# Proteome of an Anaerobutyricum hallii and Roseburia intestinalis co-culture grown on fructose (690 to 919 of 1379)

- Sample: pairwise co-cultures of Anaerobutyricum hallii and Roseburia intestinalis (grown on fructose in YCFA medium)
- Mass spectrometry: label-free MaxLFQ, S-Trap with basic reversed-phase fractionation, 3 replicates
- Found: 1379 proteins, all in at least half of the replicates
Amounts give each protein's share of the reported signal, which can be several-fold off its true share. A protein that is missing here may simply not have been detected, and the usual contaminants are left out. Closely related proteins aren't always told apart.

- WP_096238849.1 stage 0 sporulation family protein from Anaerobutyricum hallii	180 ppm
- WP_006857055.1 biosynthetic-type acetolactate synthase large subunit from Roseburia intestinalis	180 ppm
- WP_082241366.1 transcription antitermination factor NusB from Roseburia intestinalis	180 ppm
- WP_006855925.1 4Fe-4S dicluster domain-containing protein from Roseburia intestinalis	180 ppm
- WP_134523228.1 ABC transporter permease subunit from Roseburia intestinalis	180 ppm
- WP_096239413.1 DUF4366 domain-containing protein from Anaerobutyricum hallii	180 ppm
- WP_096241168.1 galactose mutarotase from Anaerobutyricum hallii	180 ppm
- WP_006855683.1 efflux RND transporter periplasmic adaptor subunit from Roseburia intestinalis	180 ppm
- WP_006857021.1 N-carbamoylputrescine amidase from Roseburia intestinalis	180 ppm
- WP_006855640.1 phosphoribosylglycinamide formyltransferase from Roseburia intestinalis	180 ppm
- WP_006855224.1 P-II family nitrogen regulator from Roseburia intestinalis	180 ppm
- WP_006858625.1 RidA family protein from Roseburia intestinalis	180 ppm
- WP_044998504.1 polyphosphate:AMP phosphotransferase from Roseburia intestinalis	180 ppm
- WP_006858830.1 ABC transporter ATP-binding protein from Roseburia intestinalis	180 ppm
- WP_006855928.1 ABC transporter ATP-binding protein from Roseburia intestinalis	180 ppm
- WP_006856509.1 esterase from Roseburia intestinalis	180 ppm
- WP_096241507.1 YidC/Oxa1 family membrane protein insertase from Anaerobutyricum hallii	180 ppm
- WP_006858279.1 sugar ABC transporter permease from Roseburia intestinalis	180 ppm
- WP_006855953.1 XTP/dITP diphosphatase from Roseburia intestinalis	180 ppm
- WP_006858831.1 ABC transporter ATP-binding protein from Roseburia intestinalis	180 ppm
- WP_006859074.1 deoxyuridine 5'-triphosphate nucleotidohydrolase yncF from Roseburia intestinalis	180 ppm
- WP_096239284.1 methionyl-tRNA formyltransferase from Anaerobutyricum hallii	170 ppm
- WP_006855637.1 hypothetical protein from Roseburia intestinalis	170 ppm
- WP_006856200.1 carbohydrate ABC transporter permease from Roseburia intestinalis	170 ppm
- WP_006856251.1 AIM24 family protein from Roseburia intestinalis	170 ppm
- WP_006857587.1 flagellar brake protein from Roseburia intestinalis	170 ppm
- WP_096241555.1 recombinase RecA from Anaerobutyricum hallii	170 ppm
- WP_096241173.1 sugar ABC transporter ATP-binding protein from Anaerobutyricum hallii	170 ppm
- WP_022111945.1 6-phosphofructokinase from Roseburia intestinalis	170 ppm
- WP_096239576.1 indolepyruvate ferredoxin oxidoreductase subunit alpha from Anaerobutyricum hallii	170 ppm
- WP_006856668.1 teichoic acid biosynthesis protein from Roseburia intestinalis	170 ppm
- WP_006856970.1 FtsX-like permease family protein from Roseburia intestinalis	170 ppm
- WP_006856641.1 methyltransferase domain-containing protein from Roseburia intestinalis	170 ppm
- WP_006858778.1 winged helix-turn-helix transcriptional regulator from Roseburia intestinalis	170 ppm
- WP_096240543.1 amidohydrolase from Anaerobutyricum hallii	170 ppm
- WP_134523456.1 choloylglycine hydrolase family protein from Roseburia intestinalis	170 ppm
- WP_096241172.1 galactoside ABC transporter permease from Anaerobutyricum hallii	170 ppm
- WP_134523385.1 ABC transporter substrate-binding protein from Roseburia intestinalis	170 ppm
- WP_134523139.1 glycoside hydrolase family 65 protein from Roseburia intestinalis	170 ppm
- WP_006858826.1 hypothetical protein from Roseburia intestinalis	170 ppm
- WP_006856679.1 NAD-dependent epimerase/dehydratase family protein from Roseburia intestinalis	170 ppm
- WP_006855852.1 glycosyltransferase family 2 protein from Roseburia intestinalis	170 ppm
- WP_006857530.1 hypothetical protein from Roseburia intestinalis	170 ppm
- WP_006858349.1 pyrimidine-nucleoside phosphorylase from Roseburia intestinalis	160 ppm
- WP_096238969.1 nitroreductase family protein from Anaerobutyricum hallii	160 ppm
- WP_006855927.1 cytidylate kinase-like family protein from Roseburia intestinalis	160 ppm
- WP_006857569.1 NINE protein from Roseburia intestinalis	160 ppm
- WP_006857848.1 type I methionyl aminopeptidase from Roseburia intestinalis	160 ppm
- WP_021907474.1 ribosome assembly RNA-binding protein YhbY from Anaerobutyricum hallii	160 ppm
- WP_134523464.1 extracellular solute-binding protein from Roseburia intestinalis	160 ppm
- WP_005349461.1 septation protein SpoVG from Anaerobutyricum hallii	160 ppm
- WP_015520465.1 ATP-binding protein from Roseburia intestinalis	160 ppm
- WP_096240874.1 RNA-binding transcriptional accessory protein from Anaerobutyricum hallii	160 ppm
- WP_006856080.1 TIGR03960 family B12-binding radical SAM protein from Roseburia intestinalis	160 ppm
- WP_134523391.1 insulinase family protein from Roseburia intestinalis	160 ppm
- WP_006858982.1 NAD(P)/FAD-dependent oxidoreductase from Roseburia intestinalis	160 ppm
- WP_096239349.1 L,D-transpeptidase family protein from Anaerobutyricum hallii	160 ppm
- WP_006858489.1 FAD-dependent oxidoreductase from Roseburia intestinalis	160 ppm
- WP_044999180.1 DUF4446 family protein from Roseburia intestinalis	160 ppm
- WP_006857466.1 hypothetical protein from Roseburia intestinalis	160 ppm
- WP_015520749.1 cell division protein SepF from Roseburia intestinalis	160 ppm
- WP_134523450.1 HAD family hydrolase from Roseburia intestinalis	160 ppm
- WP_096239077.1 pantoate--beta-alanine ligase from Anaerobutyricum hallii	160 ppm
- WP_015521800.1 replicative DNA helicase from Roseburia intestinalis	160 ppm
- WP_006857125.1 Na/Pi cotransporter family protein from Roseburia intestinalis	160 ppm
- WP_006856623.1 sugar ABC transporter permease from Roseburia intestinalis	160 ppm
- WP_006855756.1 flagellar filament capping protein FliD from Roseburia intestinalis	160 ppm
- WP_096239995.1 HAD family hydrolase from Anaerobutyricum hallii	160 ppm
- WP_006858268.1 hypothetical protein from Roseburia intestinalis	160 ppm
- WP_006856143.1 citrate/2-methylcitrate synthase from Roseburia intestinalis	160 ppm
- WP_022112403.1 InlB B-repeat-containing protein from Roseburia intestinalis	160 ppm
- WP_006857064.1 deoxyribonuclease IV from Roseburia intestinalis	150 ppm
- WP_096239006.1 Asp-tRNA(Asn)/Glu-tRNA(Gln) amidotransferase subunit GatB from Anaerobutyricum hallii	150 ppm
- WP_044999490.1 alpha-L-arabinofuranosidase from Roseburia intestinalis	150 ppm
- WP_006858986.1 alpha-amylase from Roseburia intestinalis	150 ppm
- WP_015522202.1 phosphoketolase family protein from Roseburia intestinalis	150 ppm
- WP_022112608.1 coproporphyrinogen dehydrogenase HemZ from Roseburia intestinalis	150 ppm
- WP_021906974.1 sulfate adenylyltransferase subunit CysD from Anaerobutyricum hallii	150 ppm
- WP_006856376.1 methyl-accepting chemotaxis protein from Roseburia intestinalis	150 ppm
- WP_006858896.1 2-isopropylmalate synthase from Roseburia intestinalis	150 ppm
- WP_006858258.1 DNA helicase PcrA from Roseburia intestinalis	150 ppm
- WP_096241167.1 TrpB-like pyridoxal phosphate-dependent enzyme from Anaerobutyricum hallii	150 ppm
- WP_096240241.1 bifunctional methylenetetrahydrofolate dehydrogenase/methenyltetrahydrofolate cyclohydrolase FolD from Anaerobutyricum hallii	150 ppm
- WP_006855851.1 DUF4190 domain-containing protein from Roseburia intestinalis	150 ppm
- WP_006859069.1 helix-turn-helix domain-containing protein from Roseburia intestinalis	150 ppm
- WP_006858202.1 DUF342 domain-containing protein from Roseburia intestinalis	150 ppm
- WP_015520659.1 HD domain-containing protein from Roseburia intestinalis	150 ppm
- WP_118597041.1 flagellar biosynthesis protein from Roseburia intestinalis	150 ppm
- WP_015561551.1 DEAD/DEAH box helicase from Roseburia intestinalis	150 ppm
- WP_006856409.1 hypothetical protein from Roseburia intestinalis	150 ppm
- WP_006856431.1 type I 3-dehydroquinate dehydratase from Roseburia intestinalis	150 ppm
- WP_006858395.1 DUF975 family protein from Roseburia intestinalis	150 ppm
- WP_096241569.1 threonine ammonia-lyase from Anaerobutyricum hallii	150 ppm
- WP_021906997.1 tyrosine--tRNA ligase from Anaerobutyricum hallii	150 ppm
- WP_021908175.1 adenine phosphoribosyltransferase from Anaerobutyricum hallii	150 ppm
- WP_006855666.1 hypothetical protein from Roseburia intestinalis	150 ppm
- WP_006855826.1 sugar kinase from Roseburia intestinalis	150 ppm
- WP_021907531.1 S-ribosylhomocysteine lyase from Anaerobutyricum hallii	150 ppm
- WP_044998864.1 glycosyltransferase from Roseburia intestinalis	140 ppm
- WP_044998484.1 DUF1846 domain-containing protein from Roseburia intestinalis	140 ppm
- WP_006858541.1 signal recognition particle protein from Roseburia intestinalis	140 ppm
- WP_096238841.1 DNA polymerase III subunit beta from Anaerobutyricum hallii	140 ppm
- WP_006855759.1 imidazole glycerol phosphate synthase subunit HisH from Roseburia intestinalis	140 ppm
- WP_096240716.1 biotin/lipoyl-binding protein from Anaerobutyricum hallii	140 ppm
- WP_006857847.1 hypothetical protein from Roseburia intestinalis	140 ppm
- WP_096239721.1 alanine:cation symporter family protein from Anaerobutyricum hallii	140 ppm
- WP_006855771.1 beta-glucuronidase from Roseburia intestinalis	140 ppm
- WP_015559741.1 bifunctional phosphopantothenoylcysteine decarboxylase/phosphopantothenate--cysteine ligase CoaBC from Roseburia intestinalis	140 ppm
- WP_044999171.1 Fe-S-containing hydro-lyase from Roseburia intestinalis	140 ppm
- WP_006855912.1 hypothetical protein from Roseburia intestinalis	140 ppm
- WP_006855913.1 glycosyltransferase family 2 protein from Roseburia intestinalis	140 ppm
- WP_006856800.1 glycosidase from Roseburia intestinalis	140 ppm
- WP_096239400.1 3-isopropylmalate dehydratase large subunit from Anaerobutyricum hallii	140 ppm
- WP_096239118.1 ABC transporter substrate-binding protein from Anaerobutyricum hallii	140 ppm
- WP_015559630.1 EMAP domain from Roseburia intestinalis	140 ppm
- WP_006859077.1 ABC transporter ATP-binding protein from Roseburia intestinalis	140 ppm
- WP_006855922.1 hypothetical protein from Roseburia intestinalis	140 ppm
- WP_044998880.1 mannonate dehydratase from Roseburia intestinalis	140 ppm
- WP_006856403.1 UDP-N-acetylmuramoyl-tripeptide--D-alanyl-D-alanine ligase from Roseburia intestinalis	140 ppm
- WP_006857675.1 beta-galactosidase from Roseburia intestinalis	140 ppm
- WP_006857726.1 Gfo/Idh/MocA family oxidoreductase from Roseburia intestinalis	140 ppm
- WP_006858322.1 hypothetical protein from Roseburia intestinalis	140 ppm
- WP_006858028.1 hypothetical protein from Roseburia intestinalis	140 ppm
- WP_006858597.1 AAA family ATPase from Roseburia intestinalis	140 ppm
- WP_006856571.1 tRNA (guanosine(46)-N7)-methyltransferase TrmB from Roseburia intestinalis	140 ppm
- WP_134523055.1 glycosyl transferase from Roseburia intestinalis	140 ppm
- WP_006858633.1 hypothetical protein from Roseburia intestinalis	140 ppm
- WP_006859062.1 glutamate synthase subunit beta from Roseburia intestinalis	140 ppm
- WP_015521583.1 FGGY-family carbohydrate kinase from Roseburia intestinalis	140 ppm
- WP_015560264.1 ribonuclease Z from Roseburia intestinalis	140 ppm
- WP_006858796.1 extracellular solute-binding protein from Roseburia intestinalis	130 ppm
- WP_006858834.1 aspartate--tRNA(Asn) ligase from Roseburia intestinalis	130 ppm
- WP_006858200.1 tetratricopeptide repeat protein from Roseburia intestinalis	130 ppm
- WP_006857767.1 beta-glucosidase from Roseburia intestinalis	130 ppm
- WP_006855258.1 dCMP deaminase family protein from Roseburia intestinalis	130 ppm
- WP_006858594.1 Na+/H+ antiporter NhaC from Roseburia intestinalis	130 ppm
- WP_096241315.1 hypoxanthine phosphoribosyltransferase from Anaerobutyricum hallii	130 ppm
- WP_006859005.1 response regulator transcription factor from Roseburia intestinalis	130 ppm
- WP_006855633.1 beta-methylgalactoside transporter from Roseburia intestinalis	130 ppm
- WP_006856355.1 aminotransferase class I/II-fold pyridoxal phosphate-dependent enzyme from Roseburia intestinalis	130 ppm
- WP_006857473.1 chemotaxis response regulator protein-glutamate methylesterase from Roseburia intestinalis	130 ppm
- WP_006859168.1 EAL domain-containing protein from Roseburia intestinalis	130 ppm
- WP_022112227.1 ABC transporter ATP-binding protein from Roseburia intestinalis	130 ppm
- WP_015520639.1 septum site-determining protein MinC from Roseburia intestinalis	130 ppm
- WP_015559783.1 cupin domain-containing protein from Roseburia intestinalis	130 ppm
- WP_096241094.1 hypothetical protein from Anaerobutyricum hallii	130 ppm
- WP_006858612.1 tRNA (adenosine(37)-N6)-threonylcarbamoyltransferase complex ATPase subunit type 1 TsaE from Roseburia intestinalis	130 ppm
- WP_096241635.1 dihydroorotate dehydrogenase electron transfer subunit from Anaerobutyricum hallii	130 ppm
- WP_006856513.1 LacI family transcriptional regulator from Roseburia intestinalis	130 ppm
- WP_006857925.1 cysteine desulfurase from Roseburia intestinalis	130 ppm
- WP_006855872.1 UDP-N-acetylmuramoyl-L-alanine--D-glutamate ligase from Roseburia intestinalis	130 ppm
- WP_006856794.1 glycoside hydrolase family 125 protein from Roseburia intestinalis	130 ppm
- WP_096240390.1 chorismate synthase from Anaerobutyricum hallii	130 ppm
- WP_006857828.1 hypothetical protein from Roseburia intestinalis	130 ppm
- WP_096241151.1 DegV family protein from Anaerobutyricum hallii	130 ppm
- WP_006857645.1 NAD-dependent DNA ligase LigA from Roseburia intestinalis	130 ppm
- WP_022111760.1 nucleoside kinase from Roseburia intestinalis	130 ppm
- WP_096240949.1 hypothetical protein from Anaerobutyricum hallii	130 ppm
- WP_134523039.1 excinuclease ABC subunit UvrA from Roseburia intestinalis	130 ppm
- WP_096238937.1 hypothetical protein from Anaerobutyricum hallii	130 ppm
- WP_044998769.1 Cys-tRNA(Pro) deacylase from Roseburia intestinalis	130 ppm
- WP_096241342.1 hypothetical protein from Anaerobutyricum hallii	130 ppm
- WP_096239577.1 indolepyruvate oxidoreductase subunit beta from Anaerobutyricum hallii	130 ppm
- WP_015560429.1 hypothetical protein from Roseburia intestinalis	130 ppm
- WP_006856693.1 HPr family phosphocarrier protein from Roseburia intestinalis	130 ppm
- WP_006855867.1 GntR family transcriptional regulator from Roseburia intestinalis	130 ppm
- WP_006857090.1 FAD-dependent oxidoreductase from Roseburia intestinalis	130 ppm
- WP_006856789.1 methyl-accepting chemotaxis protein from Roseburia intestinalis	130 ppm
- WP_006855675.1 glycosyl hydrolase from Roseburia intestinalis	120 ppm
- WP_096241503.1 ParA family protein from Anaerobutyricum hallii	120 ppm
- WP_022112291.1 alpha-mannosidase from Roseburia intestinalis	120 ppm
- WP_006858256.1 23S rRNA (uracil(1939)-C(5))-methyltransferase RlmD from Roseburia intestinalis	120 ppm
- WP_006856801.1 family 20 glycosylhydrolase from Roseburia intestinalis	120 ppm
- WP_096238936.1 adenylyl-sulfate kinase from Anaerobutyricum hallii	120 ppm
- WP_096240844.1 4-hydroxy-tetrahydrodipicolinate reductase from Anaerobutyricum hallii	120 ppm
- WP_006857917.1 U32 family peptidase from Roseburia intestinalis	120 ppm
- WP_096239078.1 bifunctional phosphopantothenoylcysteine decarboxylase/phosphopantothenate--cysteine ligase CoaBC from Anaerobutyricum hallii	120 ppm
- WP_006857211.1 MogA/MoaB family molybdenum cofactor biosynthesis protein from Roseburia intestinalis	120 ppm
- WP_044999400.1 pyridoxal phosphate-dependent aminotransferase from Roseburia intestinalis	120 ppm
- WP_006858600.1 alanyl-tRNA editing protein from Roseburia intestinalis	120 ppm
- WP_006858737.1 argininosuccinate lyase from Roseburia intestinalis	120 ppm
- WP_134523498.1 ATP-binding protein from Roseburia intestinalis	120 ppm
- WP_157908544.1 biotin/lipoyl-binding protein from Anaerobutyricum hallii	120 ppm
- WP_134523214.1 alpha-xylosidase from Roseburia intestinalis	120 ppm
- WP_096238844.1 DNA gyrase subunit A from Anaerobutyricum hallii	120 ppm
- WP_006855898.1 ABC transporter ATP-binding protein from Roseburia intestinalis	120 ppm
- WP_096239875.1 dihydropteroate synthase from Anaerobutyricum hallii	120 ppm
- WP_006859004.1 endonuclease MutS2 from Roseburia intestinalis	120 ppm
- WP_006859087.1 ABC transporter permease from Roseburia intestinalis	120 ppm
- WP_006855360.1 undecaprenyldiphospho-muramoylpentapeptide beta-N-acetylglucosaminyltransferase from Roseburia intestinalis	120 ppm
- WP_015520727.1 ATP phosphoribosyltransferase from Roseburia intestinalis	120 ppm
- WP_006856795.1 PKD domain-containing protein from Roseburia intestinalis	120 ppm
- WP_044998904.1 ROK family protein from Roseburia intestinalis	120 ppm
- WP_006856949.1 NAD(P)/FAD-dependent oxidoreductase from Roseburia intestinalis	120 ppm
- WP_082241363.1 pyridoxal 5'-phosphate synthase glutaminase subunit PdxT from Roseburia intestinalis	120 ppm
- WP_134523241.1 ABC transporter ATP-binding protein from Roseburia intestinalis	120 ppm
- WP_006858456.1 cardiolipin synthase from Roseburia intestinalis	120 ppm
- WP_096239439.1 aminotransferase class I/II-fold pyridoxal phosphate-dependent enzyme from Anaerobutyricum hallii	120 ppm
- WP_006855720.1 cyclic nucleotide-binding protein from Roseburia intestinalis	120 ppm
- WP_006856781.1 TAXI family TRAP transporter solute-binding subunit from Roseburia intestinalis	120 ppm
- WP_044999175.1 RNA-binding S4 domain-containing protein from Roseburia intestinalis	120 ppm
- WP_006855933.1 ABC transporter substrate-binding protein from Roseburia intestinalis	110 ppm
- WP_006857453.1 DUF4163 domain-containing protein from Roseburia intestinalis	110 ppm
- WP_134523296.1 leucine-rich repeat protein from Roseburia intestinalis	110 ppm
- WP_096241140.1 F0F1 ATP synthase subunit alpha from Anaerobutyricum hallii	110 ppm
- WP_006855190.1 S41 family peptidase from Roseburia intestinalis	110 ppm
- WP_006856618.1 methyl-accepting chemotaxis protein from Roseburia intestinalis	110 ppm
- WP_006857015.1 4-hydroxy-tetrahydrodipicolinate reductase from Roseburia intestinalis	110 ppm
- WP_044999186.1 beta-mannanase from Roseburia intestinalis	110 ppm
- WP_006856647.1 methyltransferase domain-containing protein from Roseburia intestinalis	110 ppm
- WP_006858404.1 acetylglutamate kinase from Roseburia intestinalis	110 ppm
- WP_082241336.1 TM2 domain-containing protein from Roseburia intestinalis	110 ppm
- WP_096239404.1 patatin family protein from Anaerobutyricum hallii	110 ppm
- WP_006857657.1 glycogen synthase GlgA from Roseburia intestinalis	110 ppm
- WP_006856353.1 hydrogenase maturation factor from Roseburia intestinalis	110 ppm
- WP_157908600.1 PHP domain-containing protein from Anaerobutyricum hallii	110 ppm
- WP_006856730.1 metal-dependent protein hydrolase from Roseburia intestinalis	110 ppm
- WP_006855746.1 UDP-4-amino-4,6-dideoxy-N-acetyl-beta-L-altrosamine transaminase from Roseburia intestinalis	110 ppm
- WP_096240867.1 ATP-dependent Clp protease ATP-binding subunit ClpX from Anaerobutyricum hallii	110 ppm
- WP_006855412.1 amidohydrolase from Roseburia intestinalis	110 ppm
- WP_006858468.1 fibronectin from Roseburia intestinalis	110 ppm
- WP_096239099.1 histidinol-phosphate transaminase from Anaerobutyricum hallii	110 ppm
- WP_055194360.1 ribonuclease R from Roseburia intestinalis	110 ppm
- WP_096239455.1 4Fe-4S binding protein from Anaerobutyricum hallii	110 ppm
- WP_096241289.1 DEAD/DEAH box helicase from Anaerobutyricum hallii	110 ppm
- WP_044998492.1 amidohydrolase family protein from Roseburia intestinalis	110 ppm
- WP_006855839.1 polysaccharide deacetylase family protein from Roseburia intestinalis	110 ppm
- WP_006859456.1 hypothetical protein from Roseburia intestinalis	110 ppm
- WP_096239100.1 glycogen synthase GlgA from Anaerobutyricum hallii	110 ppm
- WP_006858630.1 tRNA (adenosine(37)-N6)-threonylcarbamoyltransferase complex dimerization subunit type 1 TsaB from Roseburia intestinalis	110 ppm